Proteins co-purifying with HA-tagged wild-type MOF (KAT8) from human HEK293F cells, compared with empty-vector pull-downs

MOF, also called KAT8, is a histone acetyltransferase that acetylates histone H4 at lysine 16. It works within two larger assemblies, the MSL complex and the NSL complex. Human HEK293F cells were transfected with HA-tagged wild-type MOF or with an empty vector, and the proteins captured on anti-HA beads were identified by label-free mass spectrometry. Proteins enriched over the empty-vector pull-down are candidate MOF interactors.

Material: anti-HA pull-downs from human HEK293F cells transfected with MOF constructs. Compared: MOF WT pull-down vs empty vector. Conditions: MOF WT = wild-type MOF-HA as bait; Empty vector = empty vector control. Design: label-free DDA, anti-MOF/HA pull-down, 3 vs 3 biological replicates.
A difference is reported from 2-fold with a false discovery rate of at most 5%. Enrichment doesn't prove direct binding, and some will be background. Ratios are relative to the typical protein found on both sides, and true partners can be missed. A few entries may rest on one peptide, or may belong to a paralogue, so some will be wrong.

Of 478 proteins tested, 12 were enriched.

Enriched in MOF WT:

| gene | protein | factor | same direction in |
| --- | --- | --- | --- |
| KAT8 | Histone acetyltransferase KAT8 | 11000× | 3/3 |

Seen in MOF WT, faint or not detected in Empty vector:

| gene | protein name | replicates detected |
| --- | --- | --- |
| MSL1 | Male-specific lethal 1 homolog | 3/3 |
| MSL3 | MSL complex subunit 3 | 3/3 |
| SUMO2/SUMO4/SUMO3 | Small ubiquitin-related modifier 2 | 3/3 |
| KANSL1 | KAT8 regulatory NSL complex subunit 1 | 3/3 |
| SUPT16H | FACT complex subunit SPT16 | 3/3 |
| MSL2 | E3 ubiquitin-protein ligase MSL2 | 3/3 |
| HERC2 | E3 ubiquitin-protein ligase HERC2 | 3/3 |
| BAG2 | BAG family molecular chaperone regulator 2 | 3/3 |
| PPM1G | Protein phosphatase 1G | 3/3 |
| MSL3B | MSL complex subunit 3B | 3/3 |
| UBXN1 | UBX domain-containing protein 1 | 3/3 |

Besides MOF itself, the enriched proteins include the MSL complex subunits MSL1, MSL2 and MSL3, and the NSL scaffold KANSL1, so both known MOF complexes were recovered. The bait is overexpressed, and the chaperone BAG2 is among the enriched proteins, so some partners seen only with the bait may bind the tagged protein nonspecifically rather than reflect endogenous complexes.